Coelenteramide

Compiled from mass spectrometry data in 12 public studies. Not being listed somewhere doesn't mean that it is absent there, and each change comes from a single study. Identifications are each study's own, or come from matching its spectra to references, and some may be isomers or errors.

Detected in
  seawater (microbial community); 4 studies
  coastal seawater (microbial community); 3 studies
  beach seawater (microbial community); 1 study
  ocean (microbial community); 1 study
  open ocean seawater (microbial community); 1 study

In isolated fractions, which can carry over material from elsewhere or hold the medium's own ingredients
  coastal seawater, dissolved organic matter (microbial community); 2 studies